# Protein abundance in wild-type mouse embryonic fibroblasts (rows 1–247 of 4214)

Embryonic fibroblasts from wild-type mice were lysed under denaturing conditions and their whole proteome was measured by label-free mass spectrometry after peptide fractionation. These cells served as the control line in a study of Ataxin-2-like (ATXN2L), a mostly nuclear RNA-binding relative of the spinocerebellar ataxia type 2 protein ataxin-2.

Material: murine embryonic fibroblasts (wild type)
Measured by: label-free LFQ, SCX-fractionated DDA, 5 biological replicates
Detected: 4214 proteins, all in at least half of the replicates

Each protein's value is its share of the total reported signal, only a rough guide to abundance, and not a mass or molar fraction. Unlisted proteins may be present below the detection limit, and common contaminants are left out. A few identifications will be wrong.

gene,share (ppm),seen_in
Actb,34000,5/5
Acta2,20000,5/5
Eef1a1,17000,5/5
Gapdh,15000,5/5
Lgals1,14000,5/5
Myl6,13000,5/5
H2bc4/H2bc9/H2bc7/…,12000,5/5
Vim,12000,5/5
H4c1,9100,5/5
Hist1h2af/H2ac6/Hist1h2an/…,8300,5/5
Anxa2,6800,5/5
Rps27a/Ubc/Ubb/…,6700,5/5
Tuba1b,6600,5/5
Cfl1,6400,5/5
Ppia,6300,5/5
Tpm1,5800,5/5
Tagln,5800,5/5
Hsp90b1,5700,5/5
H3c1/H3-3a/H3-5/…,5500,5/5
Tmsb10,5200,5/5
Serpinh1,5100,5/5
Ywhaz,4800,5/5
Tubb4b/Tubb4a,4800,5/5
Ahnak,4800,5/5
Tpm3,4600,5/5
Calm3/Calm2/Calm1/…,4500,5/5
Anxa1,4400,5/5
Eno1,4300,5/5
Pfn1,4200,5/5
Tagln2,4100,5/5
Mdh2,4000,5/5
Myh9,3900,5/5
Anxa5,3900,5/5
Nme2,3700,5/5
Hspa5,3700,5/5
Tubb5,3600,5/5
Prdx1,3600,5/5
Hsp90ab1,3500,5/5
Calr,3400,5/5
Pdia3,3300,5/5
Pkm,3300,5/5
Cse1l,3200,5/5
Ahnak2,3200,5/5
Flna,3100,5/5
Aldoa,3100,5/5
Cald1,3000,5/5
Tpm4,3000,5/5
Hspa8,2900,5/5
Afdn,2800,5/5
Hnrnpa0,2800,5/5
Rps7,2800,5/5
Cnn3,2700,5/5
Psap,2700,5/5
Rps25,2600,5/5
Rpl31,2500,5/5
Atp5f1b,2500,5/5
Actn4,2400,5/5
Gsn,2400,5/5
Actg1,2300,5/5
Msn,2300,5/5
Eef2,2300,5/5
P4hb,2300,5/5
Pgk1,2300,5/5
Dstn,2300,5/5
Ctsd,2200,5/5
Rpl14,2200,5/5
Rplp2,2200,5/5
Eef1b,2200,5/5
Ldha,2200,5/5
S100a11,2200,5/5
Pgam1,2200,5/5
H1-3,2100,5/5
Actn1,2100,5/5
Rpl24,2100,5/5
Txn,2100,5/5
Slc25a4,2000,5/5
Vcl,2000,5/5
Rps23,2000,5/5
Myl12a,2000,5/5
S100a10,1900,5/5
Rpl4,1900,5/5
Atp5f1a,1900,5/5
Tpm2,1900,5/5
Dpysl3,1900,5/5
Csrp1,1800,5/5
Rps8,1800,5/5
Rpl23a,1800,5/5
Rps2,1800,5/5
Rps6,1800,5/5
Rps12,1800,5/5
Rps16,1800,5/5
Tpi1,1800,5/5
Hspe1,1700,5/5
Rpl27a,1700,5/5
Prdx4,1700,5/5
Hspd1,1700,5/5
Lamp2,1700,5/5
Rpl12,1700,5/5
Arhgdia,1700,5/5
Flnb,1700,5/5
H1-5,1600,5/5
Hnrnpk,1600,5/5
Rps13,1600,5/5
Rpl11,1600,5/5
Rps3,1600,5/5
Rps18,1600,5/5
Rpl7a,1600,5/5
Dtd2,1600,4/5
Cstb,1600,5/5
Eif5a,1600,5/5
Rps20,1600,5/5
Tuba1c,1500,5/5
Dbi,1500,5/5
Rpl3,1500,5/5
Rpsa,1500,5/5
Tpt1,1500,5/5
Rpl7,1500,5/5
Rps4x,1500,5/5
Lmna,1500,5/5
Rpl22,1500,5/5
Lpp,1500,5/5
Rpl27,1500,5/5
Hnrnpa2b1,1500,5/5
Rpl26,1500,5/5
Mif,1500,5/5
Fau,1500,5/5
Hnrnpa1,1400,5/5
Cnn2,1400,5/5
Ywhae,1400,5/5
Rpl5,1400,5/5
Eef1d,1400,5/5
Rps9,1400,5/5
Eef1g,1400,5/5
Rplp1,1400,5/5
Prdx2,1300,5/5
Rps3a,1300,5/5
Rplp0,1300,5/5
Rps19,1300,5/5
Ppib,1300,5/5
Rpl18,1300,5/5
Gdi2,1300,5/5
Septin11,1300,5/5
Rpl6,1300,5/5
Sod1,1300,5/5
Ckap4,1300,5/5
Calu,1300,5/5
Gsto1,1300,5/5
Vdac1,1300,5/5
Canx,1300,5/5
Afg2a,1300,5/5
Cnn1,1200,5/5
Septin7,1200,5/5
Rps15a,1200,5/5
Cap1,1200,5/5
Ran,1200,5/5
Fn1,1200,5/5
Hspa9,1200,5/5
Ncl,1200,5/5
Thy1,1200,5/5
Vcp,1200,5/5
Tln1,1200,5/5
Rack1,1200,5/5
Rpl35,1200,5/5
Thbs1,1200,5/5
Vat1,1200,5/5
Akr1a1,1200,5/5
Col1a1,1200,5/5
Ywhag,1100,5/5
Rpl10a,1100,5/5
Slc25a3,1100,5/5
Wdr1,1100,5/5
Cd63,1100,5/5
Hnrnpa3,1100,5/5
Rps10,1100,5/5
Marcks,1100,5/5
Rpl21,1100,5/5
Myh10,1100,5/5
S100a6,1100,5/5
Ftl1,1100,5/5
Hsp90aa1,1100,5/5
Eif4a1,1100,5/5
Ddx17,1100,5/5
Rpl13,1100,5/5
Rpl17,1100,5/5
Hnrnpd,1100,5/5
Cltc,1100,5/5
Clic1,1100,5/5
Rpl8,1100,5/5
Rpl9,1100,5/5
Gnai2,1100,5/5
Vdac2,1100,5/5
Glrx3,1100,5/5
Rpl36,1100,5/5
Rps5,1100,5/5
Prdx5,1100,5/5
Anxa3,1000,5/5
Plec,1000,5/5
Fkbp10,1000,5/5
Pcbp1,1000,5/5
Ckb,1000,5/5
Pcbp2,1000,5/5
Rpl19,1000,5/5
Lcp1,1000,5/5
Pls3,1000,5/5
Hmgb1,1000,5/5
Itgb1,1000,5/5
Anxa6,990,5/5
Rpl38,990,5/5
Ptges3,990,5/5
Rpl13a,970,5/5
Pebp1,960,5/5
Tkt,960,5/5
Ywhaq,960,5/5
Septin2,960,5/5
Ak1,940,5/5
Hnrnpc,940,5/5
H1-4,940,5/5
Rps14,930,5/5
Rps11,930,5/5
Esd,920,5/5
Lrrc59,920,5/5
Pdia6,910,5/5
Cs,910,5/5
Ywhab,900,5/5
Rpl34,900,5/5
Erh,900,5/5
Rpl23,900,5/5
Rps17,900,5/5
Capza1,890,5/5
Rtn4,890,5/5
P4ha1,870,5/5
Acbd5,870,5/5
Pabpc1,870,5/5
Naca,860,5/5
Hnrnpu,850,5/5
Rpl18a,840,5/5
Lgals3,840,5/5
Gpi,840,5/5
Fkbp1a,830,5/5
Basp1,830,5/5
Lasp1,830,5/5
Lamp1,820,5/5
Hnrnpab,820,5/5
Cct8,820,5/5
Crabp1,810,5/5
Cndp2,810,5/5
Phgdh,810,5/5

Cytoskeletal proteins lead the list, including cytoplasmic actin, smooth muscle actin, transgelin, tropomyosins, vimentin and myosin light chain, a contractile profile typical of cultured fibroblasts. Histones, translation elongation factor 1-alpha, glycolytic enzymes and ER chaperones such as endoplasmin, BiP and calreticulin are also among the most abundant.